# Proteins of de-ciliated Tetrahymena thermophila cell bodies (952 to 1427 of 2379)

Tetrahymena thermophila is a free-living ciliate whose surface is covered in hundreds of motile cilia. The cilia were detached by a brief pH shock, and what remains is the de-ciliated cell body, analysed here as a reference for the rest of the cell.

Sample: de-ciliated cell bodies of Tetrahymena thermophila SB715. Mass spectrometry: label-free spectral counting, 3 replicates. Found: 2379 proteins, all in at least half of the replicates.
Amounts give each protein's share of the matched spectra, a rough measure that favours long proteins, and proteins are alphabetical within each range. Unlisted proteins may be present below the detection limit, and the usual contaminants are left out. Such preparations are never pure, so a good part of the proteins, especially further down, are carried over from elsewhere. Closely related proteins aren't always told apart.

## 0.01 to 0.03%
ADRM1
APB2
ARP2
ARPC3
ARPC4
ARPC5
ATG3
ATG8
BBC31
BBC37
BBC49
BBC52
BBC73
BBC82
BrAn-1
C16orf62
CAPN-1
CCDC25
CDC14�
CDK14
CDK4
CEN1
CLUAP1
COPE
COPS4
CPD2
CPH4
CTH39
CTH5
CTH72
CYC23
DAW1/PRPF4
DDI1
DIC4
DJR1
DNALI1-2
DNPH1
DPY30-1
DYNLRB1
EFhand-11
EFHC1/2-2
ELP1
EPK1
ERS2
FKB1
FMO1-6
GRL7
GST13
GST18
GST42
GST43
GST55
GST58
GTP2
H2B1
H4
IFT172
IFT52
IFT57
IFT70
IFT81
IFT88
IGR2
KIN1
LC3B
LMLN
MAC1
MARS
MCM3
MCM4
MDH4
MPK1
MPK2
MRNC29
MRNC43
MRNN10
MRNO04
MRT4
MXR1
MXR2
MYCBP
NDPK7
NPA3�
NRP1
PCP2
PFDN2-2
PPI19
PPI22
PPO1
PRP12
PSMB1
PSMB7
PWP1
RAB11B
RAB62
RAD51
RFA1
RPA2
RPB1
RPC5
RPL4
RPL5
RPS0
RPS19
RPS3A
RPS4
RPS6
RRM18
RRM37
RRM45
RRP40
RRP5
SKP1
SMT3
SOR4
TDH2
TFIIS
TGT1
THD14
TNT1
TRAF3IP1
TrkA
TRM112
TRM9
TTHERM_00001120 – Uncharacterized protein
TTHERM_000046378 – Eukaryotic aspartyl protease family protein intracellular protein transport
TTHERM_000058769 – Complex 1 protein, LYR family protein
TTHERM_00006150 – Hydantoinase/oxoprolinase
TTHERM_00010970 – Tetratricopeptide repeat protein
TTHERM_00011220 – Kinase domain protein
TTHERM_00013170 – WD40 domain protein
TTHERM_00013750 – Surp module family protein mRNA processing
TTHERM_00016280 – Zinc-binding dehydrogenase family oxidoreductase
TTHERM_00024240 – Hsp90 ATPase activator, amine-terminal protein
TTHERM_00024260 – FAD/FMN-binding family oxidoreductase
TTHERM_00024410 – Glycosyl hydrolase family 25 protein cell wall macromolecule catabolic process
TTHERM_00024440 – MaoC domain protein dehydratase
TTHERM_00028510 – Uncharacterized protein
TTHERM_00028780 – Uncharacterized protein
TTHERM_00029960 – Transmembrane protein
TTHERM_00031760 – Tetratricopeptide repeat protein
TTHERM_000318619 – Inositol monophosphatase family protein inositol phosphate dephosphorylation
TTHERM_00035490 – Uncharacterized protein
TTHERM_00036950 – RNA-editing substrate-binding complex 8 protein HEAT repeats domain-containing protein
TTHERM_00037110 – CRAL TRIO domain protein
TTHERM_000391439 – OsmC family protein
TTHERM_00040320 – PITH domain protein
TTHERM_000444539 – Protein phosphatase methylesterase-1 (EC 3.1.1.89) protein demethylation
TTHERM_000459289 – Leucine zipper transcription factor-like protein 1
TTHERM_000476709 – Mago nashi family, integral exon junction complex protein" RNA splicing
TTHERM_00049120 – NUC153 domain-containing protein rRNA processing
TTHERM_000492363 – Kinase domain protein
TTHERM_00052170 – Metallo-beta-lactamase superfamily protein
TTHERM_00053920 – Serine/threonine-protein phosphatase 2A 65 kDa regulatory subunit A beta
TTHERM_00058550 – Molecular chaperone DnaK
TTHERM_00059240 – Cell division cycle-like protein, putative" cell division
TTHERM_00059350 – Superoxide dismutase
TTHERM_000621609 – Histone deacetylase family protein inositol phosphate biosynthetic process
TTHERM_000647359 – U6 snRNA associated-like-Smprotein mRNA processing
TTHERM_000688599 – Small nuclear ribonucleoprotein Sm D3 (Sm-D3) (snRNP core protein D3) spliceosomal snRNP assembly
TTHERM_00069400 – NPL4 family protein
TTHERM_000703379 – Uncharacterized protein
TTHERM_00071070 – Nucleoporin, putative" mRNA transport
TTHERM_000732489 – Signal recognition particle 9 kDa protein SRP-dependent cotranslational protein targeting to membrane
TTHERM_00074260 – Uncharacterized protein
TTHERM_00074320 – Alpha-1,4 glucan phosphorylase (EC 2.4.1.1)" carbohydrate metabolic process
TTHERM_00075810 – SPRY domain protein
TTHERM_000773789 – EF-hand domain-containing protein
TTHERM_000803579 – ABC transporter family protein
TTHERM_00083740 – Glycolipid transfer domain protein
TTHERM_00085560 – Phosphorylase family protein L-methionine salvage from methylthioadenosine
TTHERM_00085660 – Vacuolar protein sorting-associated protein vesicle-mediated transport
TTHERM_000920829 – Uncharacterized protein
TTHERM_00094240 – Short-chain dehydrogenase/reductase SDR
TTHERM_000954319 – Tetratricopeptide repeat protein
TTHERM_00101180 – Glutathione S-transferase, carboxy-terminal domain protein" "positive regulation of DNA damage response, signal transduction by p53 class mediator
TTHERM_00101210 – Uncharacterized protein
TTHERM_001035531 – Thioesterase family protein
TTHERM_00105640 – Ser thr protein phosphatase family protein, putative" nucleotide catabolic process
TTHERM_001080610 – DNA-(apurinic or apyrimidinic site) endonuclease (EC 3.1.-.-) DNA repair
TTHERM_001106132 – NAD-dependent succinate-semialdehyde dehydrogenase
TTHERM_001106189 – Uncharacterized protein
TTHERM_001125183 – Cytochrome C oxidase copper chaperone
TTHERM_00112770 – RNA recognition motif protein RNA processing
TTHERM_00112800 – Serine/threonine-protein phosphatase (EC 3.1.3.16)
TTHERM_00125620 – Phosphodiesterase (EC 3.1.4.-) signal transduction
TTHERM_00136080 – 3-beta hydroxysteroid dehydrogenase/isomerase family protein
TTHERM_00138240 – Uncharacterized protein
TTHERM_00139630 – Uncharacterized protein
TTHERM_001401737 – Golgi-to-ER traffic-like protein, putative" protein insertion into ER membrane
TTHERM_00140920 – Helix turn-helix protein
TTHERM_00142350 – Death-receptor fusion protein, putative
TTHERM_00144840 – Uncharacterized protein
TTHERM_00145490 – Uncharacterized protein
TTHERM_00146320 – NifU-like protein iron-sulfur cluster assembly
TTHERM_00148800 – Tubulin-specific chaperone A post-chaperonin tubulin folding pathway
TTHERM_00149020 – NAD(P)H quinone oxidoreductase, PIG3 family protein, putative
TTHERM_00149110 – Small guanosine triphosphatase family Ras family protein
TTHERM_00149280 – Zinc-binding dehydrogenase family oxidoreductase
TTHERM_00149450 – Lysine-ketoglutarate reductase saccharopine dehydrogenase enzyme, putative
TTHERM_00149620 – Amine-terminus containing YjeF-related protein
TTHERM_00151850 – Ser/thr phosphatase family protein
TTHERM_00152100 – FAD/FMN-binding family oxidoreductase
TTHERM_00155360 – Glycine cleavage T-protein
TTHERM_00158450 – Acyl-CoA synthetase family (AMP-forming)/AMP-acid ligase family protein
TTHERM_00160810 – FAD/FMN-binding family oxidoreductase
TTHERM_00161210 – 2 iron, 2 sulfur cluster-binding protein
TTHERM_00170520 – Uncharacterized protein
TTHERM_00171720 – Transmembrane protein, putative
TTHERM_00188480 – Alpha-1,3-mannosyl-glycoprotein beta-1, 2-N-acetylglucosaminyltransferase, putative
TTHERM_00190658 – SIT4 phosphatase-associated protein regulation of phosphoprotein phosphatase activity
TTHERM_00190870 – SAS-6_N domain-containing protein
TTHERM_00191639 – Hook-like protein cytoskeleton-dependent intracellular transport
TTHERM_00191680 – Kinase domain protein
TTHERM_00193330 – FHA domain protein
TTHERM_00193960 – Translation initiation factor 2B subunit, eIF-2B alpha/beta/delta family protein
TTHERM_00194320 – Protein transporter SEC13 COPII-coated vesicle budding
TTHERM_00195890 – DnaJ domain protein
TTHERM_00197760 – YTH domain-containing protein
TTHERM_00218470 – E3 ubiquitin-protein ligase listerin (EC 2.3.2.27) (RING-type E3 ubiquitin transferase listerin) rescue of stalled ribosome
TTHERM_00218660 – EF hand protein
TTHERM_00219360 – Frataxin-like domain protein iron ion homeostasis
TTHERM_00225860 – C2 domain protein
TTHERM_00239080 – Charged multivesicular body protein 1a (Chromatin-modifying protein 1a) mitotic chromosome condensation
TTHERM_00239090 – HECT domain ubiquitin transferase
TTHERM_00242040 – Class I glutamine amidotransferase domain protein glutamine metabolic process
TTHERM_00242500 – Nucleolar GTP-binding protein 1 ribosome biogenesis
TTHERM_00245080 – Ubiquitin carboxyl-terminal hydrolase (EC 3.4.19.12) ubiquitin-dependent protein catabolic process
TTHERM_00245120 – Transmembrane protein, putative
TTHERM_00248450 – Oxysterol-binding protein lipid transport
TTHERM_00256990 – Kinase domain protein
TTHERM_00257180 – Kinase binding protein
TTHERM_00260700 – Nucleoporin, putative" intracellular transport
TTHERM_00266330 – Aldo/keto reductase family oxidoreductase
TTHERM_00266669 – Calcium-dependent kinase
TTHERM_00274500 – Aldo/keto reductase family oxidoreductase
TTHERM_00276060 – CAS/CSE protein, carboxy-terminal protein" intracellular protein transport
TTHERM_00285560 – Uncharacterized protein
TTHERM_00290990 – Flavinator of succinate dehydrogenase
TTHERM_00295670 – Embryo-abundant protein, putative
TTHERM_00298530 – Signal recognition particle protein SRP19 SRP-dependent cotranslational protein targeting to membrane
TTHERM_00300520 – GDP dissociation inhibitor small GTPase mediated signal transduction
TTHERM_00304130 – Uncharacterized protein
TTHERM_00304359 – Acyl carrier protein fatty acid biosynthetic process
TTHERM_00312950 – Ribokinase (RK) (EC 2.7.1.15) D-ribose catabolic process
TTHERM_00313119 – ABC transporter family protein
TTHERM_00317230 – Uncharacterized protein
TTHERM_00317480 – Dynein axonemal assembly factor 5 TPR repeats domain-containing protein
TTHERM_00320310 – von willebrand factor type A (VWA) domain was originally protein intein-mediated protein splicing
TTHERM_00325580 – 2-oxoisovalerate dehydrogenase subunit alpha
TTHERM_00326680 – Tetratricopeptide repeat protein
TTHERM_00327150 – Inorganic diphosphatase (EC 3.6.1.1) phosphate-containing compound metabolic process
TTHERM_00328610 – Uncharacterized protein
TTHERM_00328679 – Alpha/beta superfamily hydrolase
TTHERM_00338320 – Transmembrane protein, putative
TTHERM_00339830 – Sensor histidine kinase response protein phosphorelay signal transduction system
TTHERM_00343870 – Uncharacterized protein
TTHERM_00347970 – Kelch motif protein
TTHERM_00353379 – ML domain protein
TTHERM_00353450 – Serine/Threonine kinase domain protein
TTHERM_00354850 – Transcription initiation factor IIA, gamma subunit, helical domain protein" transcription initiation from RNA polymerase II promoter
TTHERM_00370760 – Acyl-coenzyme A oxidase fatty acid beta-oxidation
TTHERM_00373770 – Transmembrane protein, putative
TTHERM_00373820 – Gamma-interferon-inducible lysosomal thiol reductase
TTHERM_00387060 – Uncharacterized protein
TTHERM_00389850 – Cytidine aminohydrolase (EC 3.5.4.5)
TTHERM_00389900 – Linear amide C-N hydrolase, choloylglycine hydrolase family protein" fatty acid metabolic process
TTHERM_00405520 – Taurine catabolism dioxygenase, TauD/TfdA family protein
TTHERM_00411870 – Ribose 5-phosphate isomerase B carbohydrate metabolic process
TTHERM_00415640 – Alpha/beta fold hydrolase
TTHERM_00418170 – Transmembrane protein, putative
TTHERM_00418350 – N-acetyltransferase B complex (NatB) non catalytic subunit poly(A)+ mRNA export from nucleus
TTHERM_00419690 – Spermine/spermidine synthase spermidine biosynthetic process
TTHERM_00424720 – FAD-dependent pyridine nucleotide-disulfide oxidoreductase, putative
TTHERM_00426100 – WD40 domain protein
TTHERM_00427430 – HAD-family sub IIA hydrolase, TIGR01456, CECR5 containing protein
TTHERM_00433700 – 4-hydroxybenzoate synthetase (Chorismate lyase) protein, putative
TTHERM_00433940 – LBP/BPI/CETP family, carboxy-terminal domain protein
TTHERM_00442120 – NUDIX hydrolase
TTHERM_00442240 – Translation initiation factor SUI1
TTHERM_00442549 – N(6)-L-threonylcarbamoyladenine synthase
TTHERM_00442770 – cGMP-dependent protein kinase (EC 2.7.11.12)
TTHERM_00446510 – Protein phosphatase 2C containing protein
TTHERM_00448710 – Uncharacterized protein
TTHERM_00449010 – Prolyl oligopeptidase family protein
TTHERM_00450950 – Ubiquitin carboxyl-terminal hydrolase family protein
TTHERM_00463000 – UPF0678 fatty acid-binding protein-like protein, putative
TTHERM_00464990 – DNA topoisomerase (EC 5.6.2.1) DNA topological change
TTHERM_00467520 – Uncharacterized protein
TTHERM_00471010 – Uncharacterized protein
TTHERM_00471510 – SNF7 family protein vacuolar transport
TTHERM_00473030 – Cyclic nucleotide-binding domain protein
TTHERM_00474970 – 60S acidic ribosomal protein cytoplasmic translational elongation
TTHERM_00475260 – Amidohydrolase
TTHERM_00475319 – Deoxyribonuclease TATDN1-like protein
TTHERM_00475329 – Serine/threonine protein phosphatase 4 regulatory subunit, putative
TTHERM_00476410 – Ribosomal protein S6 modification protein RimK, putative
TTHERM_00485990 – A49-like RNA polymerase I associated factor "transcription, DNA-templated
TTHERM_00486700 – Tlde1 domain-containing protein
TTHERM_00492789 – Hypoxanthine phosphoribosyltransferase (EC 2.4.2.8) IMP salvage
TTHERM_00494070 – ZZ-type zinc finger protein
TTHERM_00494180 – Sec23/Sec24 trunk domain protein endoplasmic reticulum to Golgi vesicle-mediated transport
TTHERM_00494750 – RAP domain protein
TTHERM_00494830 – Uncharacterized protein
TTHERM_00497310 – Transmembrane protein, putative
TTHERM_00497990 – Eukaryotic translation initiation factor 4C
TTHERM_00499640 – Uncharacterized protein
TTHERM_00515220 – Glycoside hydrolase family 18 protein carbohydrate metabolic process
TTHERM_00518680 – GTP-binding protein YchF
TTHERM_00522670 – tRNA (adenine(58)-N(1))-methyltransferase non-catalytic subunit TRM6 (tRNA(m1A58)-methyltransferase subunit TRM6) tRNA methylation
TTHERM_00522740 – HEAT repeat protein
TTHERM_00522940 – Uncharacterized protein
TTHERM_00522970 – MSP (Major sperm protein) domain protein
TTHERM_00523000 – Serine/Threonine kinase domain protein
TTHERM_00529610 – Aldo/keto reductase family oxidoreductase
TTHERM_00529990 – Protein phosphatase 1 regulatory subunit 7
TTHERM_00530450 – Enoyl-CoA hydratase/isomerase
TTHERM_00530510 – Enoyl-CoA hydratase/delta3,5-delta2,4-dienoyl-CoA isomerase
TTHERM_00530540 – Peroxin-7 protein import into peroxisome matrix
TTHERM_00530800 – Vacuolar protein sorting-associated protein intracellular protein transport
TTHERM_00532600 – ESCRT-II complex subunit multivesicular body sorting pathway
TTHERM_00535630 – Lipoate--protein ligase (EC 6.3.1.20) protein lipoylation
TTHERM_00535990 – Uncharacterized protein
TTHERM_00537060 – Citrate synthase tricarboxylic acid cycle
TTHERM_00537280 – Peroxisomal membrane anchor motif protein
TTHERM_00537380 – Transmembrane protein, putative
TTHERM_00537429 – Protein phosphatase 2c
TTHERM_00540350 – tRNA pseudouridine synthase D pseudouridine synthesis
TTHERM_00554320 – Tyrosine/nicotianamine aminotransferase biosynthetic process
TTHERM_00554590 – Transmembrane protein
TTHERM_00557840 – Luc7 amine-terminal protein mRNA splice site selection
TTHERM_00558180 – Uncharacterized protein
TTHERM_00561660 – Uncharacterized protein
TTHERM_00564080 – Sulfhydryl oxidase (EC 1.8.3.2)
TTHERM_00564250 – ARF GTPase activator positive regulation of GTPase activity
TTHERM_00564310 – Vps52/Sac2 family protein protein transport
TTHERM_00565650 – Ubiquitin-conjugating enzyme
TTHERM_00569430 – Uncharacterized protein
TTHERM_00578890 – Ubiquitin-like domain-containing protein
TTHERM_00579030 – Uncharacterized protein
TTHERM_00579210 – Uncharacterized protein
TTHERM_00585090 – Flavin-binding monooxygenase-like protein
TTHERM_00585480 – Protein phosphatase 2C containing protein
TTHERM_00585510 – Uncharacterized protein
TTHERM_00586520 – tRNA pseudouridine(55) synthase (EC 5.4.99.25) pseudouridine synthesis
TTHERM_00586740 – Translation elongation factor Tu protein
TTHERM_00600100 – Methionine aminopeptidase (EC 3.4.11.18) protein initiator methionine removal
TTHERM_00601860 – Uncharacterized protein
TTHERM_00616650 – Phospholipase carboxylesterase family protein
TTHERM_00624740 – Rdx family protein
TTHERM_00628490 – Uncharacterized protein
TTHERM_00628709 – Ribonucloprotein ribosome biogenesis
TTHERM_00630539 – PB1 domain protein
TTHERM_00636900 – Porphobilinogen synthase (EC 4.2.1.24) protoporphyrinogen IX biosynthetic process
TTHERM_00636980 – Zinc finger protein
TTHERM_00637680 – Mevalonate kinase (MK) (EC 2.7.1.36) "isopentenyl diphosphate biosynthetic process, mevalonate pathway
TTHERM_00637730 – Rab-GTPase-TBC domain protein
TTHERM_00647310 – Serine/Threonine kinase domain protein
TTHERM_00649010 – Ubiquitin-associated domain protein, putative
TTHERM_00649310 – Uncharacterized protein
TTHERM_00657540 – Universal stress family protein
TTHERM_00658850 – ENTH domain protein
TTHERM_00659070 – Ribosomal protein L51/S25/CI-B8 domain protein
TTHERM_00660330 – Alba protein
TTHERM_00661699 – Ubiquitinyl hydrolase 1 (EC 3.4.19.12) protein deubiquitination
TTHERM_00662750 – Transmembrane protein
TTHERM_00666360 – TAP42 protein regulation of signal transduction
TTHERM_00666390 – 3-beta hydroxysteroid dehydrogenase/isomerase family protein steroid biosynthetic process
TTHERM_00666470 – Peptidase family C78 protein
TTHERM_00666520 – Acyl-CoA thioester hydrolase CGI-16
TTHERM_00670660 – Serine/Threonine kinase domain protein
TTHERM_00670770 – p21-carboxy-terminal region-binding protein
TTHERM_00678560 – Acyl-CoA dehydrogenase
TTHERM_00681790 – Uncharacterized protein
TTHERM_00683300 – Gtr1/RagA G motif protein
TTHERM_00686110 – Serine/threonine-protein phosphatase (EC 3.1.3.16)
TTHERM_00691900 – EF hand protein
TTHERM_00709740 – Uncharacterized protein
TTHERM_00716270 – Scavenger mRNA decapping enzyme carboxy-term-binding protein
TTHERM_00718050 – Uncharacterized protein
TTHERM_00721370 – GRASP55/65 family protein
TTHERM_00721790 – Protein phosphatase 2C, putative
TTHERM_00723200 – Chromosome condensation regulator RCC1 repeat protein
TTHERM_00723290 – Sm protein B domain protein
TTHERM_00727830 – Adenosine/AMP deaminase
TTHERM_00732560 – HYPK_UBA domain-containing protein
TTHERM_00732580 – UVR domain-containing protein
TTHERM_00755880 – FF domain protein "mRNA cis splicing, via spliceosome
TTHERM_00756350 – Uncharacterized protein
TTHERM_00766400 – PfpI family intracellular protease
TTHERM_00766450 – SPRY domain protein
TTHERM_00770700 – CS domain protein
TTHERM_00773680 – Uncharacterized protein
TTHERM_00775920 – DnaJ domain protein
TTHERM_00780700 – Domain found in IF2B/IF5 protein
TTHERM_00794080 – Uncharacterized protein
TTHERM_00797910 – FUN14 family containing protein
TTHERM_00805850 – Uncharacterized protein
TTHERM_00823460 – Kazal-type proteinase inhibitor 1
TTHERM_00823770 – Taurine catabolism dioxygenase, TauD/TfdA family protein
TTHERM_00824070 – Uncharacterized protein
TTHERM_00825080 – Glycylpeptide N-tetradecanoyltransferase (EC 2.3.1.97) N-terminal protein myristoylation
TTHERM_00825610 – Endonuclease/exonuclease/phosphatase family protein
TTHERM_00825700 – Alpha/beta fold hydrolase
TTHERM_00826900 – WD domain, G-beta repeat protein
TTHERM_00827130 – VTA1-like protein late endosome to vacuole transport via multivesicular body sorting pathway
TTHERM_00833850 – Diphthine methyl ester synthase (EC 2.1.1.314) methylation
TTHERM_00834970 – Transmembrane protein, putative
TTHERM_00836630 – RBR-type E3 ubiquitin transferase (EC 2.3.2.31)
TTHERM_00840180 – Uncharacterized protein
TTHERM_00842500 – U1 small nuclear ribonucleoprotein A
TTHERM_00856500 – Plant dual-specificity MAP kinase kinase family domain protein
TTHERM_00864990 – Probable UDP-N-acetylglucosamine--peptide N-acetylglucosaminyltransferase SPINDLY gibberellic acid mediated signaling pathway
TTHERM_00890140 – Kinesin motor domain protein
TTHERM_00895810 – Thioredoxin
TTHERM_00898240 – M20/M25/M40 family peptidase
TTHERM_00899480 – Serine/Threonine kinase domain protein
TTHERM_00918510 – Ribosomal protein L7/L12 carboxy-terminal domain protein translation
TTHERM_00919580 – Oxysterol-binding protein
TTHERM_00927240 – Short chain dehydrogenase
TTHERM_00929590 – H/ACA ribonucleoprotein complex subunit pseudouridine synthesis
TTHERM_00939140 – PX-SNX8-Mvp1p-like protein
TTHERM_00941390 – Endoribonuclease L-PSP protein
TTHERM_00954320 – Zinc finger, C3HC4 type (RING finger) protein" rescue of stalled ribosome
TTHERM_00962090 – Aldo/keto reductase family oxidoreductase potassium ion transport
TTHERM_00974120 – Uncharacterized protein
TTHERM_00989450 – PLP-dependent L-allo-threonine aldolase cellular amino acid metabolic process
TTHERM_00989460 – Iron donor protein CyaY iron ion homeostasis
TTHERM_00997630 – Tetratricopeptide repeat protein
TTHERM_00998970 – Ubiquitinyl hydrolase 1 (EC 3.4.19.12)
TTHERM_01000180 – Casein kinase II alpha subunit
TTHERM_01015930 – Uncharacterized protein
TTHERM_01020720 – PB1 domain protein
TTHERM_01020880 – Arsenite-resistance protein mRNA processing
TTHERM_01021920 – Uncharacterized protein
TTHERM_01026240 – Phytanoyl-CoA dioxygenase PhyH
TTHERM_01031040 – Importin-beta amine-terminal domain protein intracellular protein transport
TTHERM_01035500 – Uncharacterized protein
TTHERM_01046840 – Threonine dehydratase (EC 4.3.1.19) (Threonine deaminase) cellular amino acid biosynthetic process
TTHERM_01049360 – Glutathione synthase (EC 6.3.2.3)
TTHERM_01052980 – LYAR-type C2HC zinc finger protein
TTHERM_01053100 – Ribonucloprotein ribosome biogenesis
TTHERM_01055700 – Uncharacterized protein
TTHERM_01076920 – ADP-ribosylglycohydrolase
TTHERM_01080470 – Isochorismatase hydrolase
TTHERM_01083050 – Phospholipase/carboxylesterase family protein
TTHERM_01084350 – MAK10 subunit, NatC N(Alpha)-terminal acetyltransferase" N-terminal peptidyl-methionine acetylation
TTHERM_01085640 – Phage lysozyme protein cell wall macromolecule catabolic process
TTHERM_01091280 – Vacuolar sorting receptor
TTHERM_01104910 – Pyridine nucleotide-disulfide oxidoreductase family protein
TTHERM_01108480 – Protein phosphatase (EC 3.1.3.16)
TTHERM_01109790 – RAP domain protein
TTHERM_01109949 – EF hand protein, putative
TTHERM_01109980 – Threonine dehydratase (EC 4.3.1.19) (Threonine deaminase) cellular amino acid biosynthetic process
TTHERM_01119420 – Kinase domain protein
TTHERM_01123970 – SRP40, carboxy-terminal domain protein
TTHERM_01124020 – Modifier of rudimentary (Mod(R)) protein protein transport
TTHERM_01194630 – Cyclic nucleotide-binding domain protein
TTHERM_01197070 – Purine nucleoside phosphorylase (EC 2.4.2.1) (Inosine-guanosine phosphorylase) nucleoside metabolic process
TTHERM_01205370 – Uridine/cytidine kinase (EC 2.7.1.48) UMP salvage
TTHERM_01289010 – Serine/threonine-protein phosphatase (EC 3.1.3.16)
TTHERM_01289060 – Uncharacterized protein
TTHERM_01326880 – Vps53-like, amine-terminal protein" "retrograde transport, endosome to Golgi
TTHERM_01481590 – von willebrand factor type A domain protein
TTHERM_01507110 – Sec1 family protein vesicle-mediated transport
TTNA
TWI12
UBA2
UBA4
UFM1
UMP1
UTP14
VBP1
VMA6
VMA7
VPS25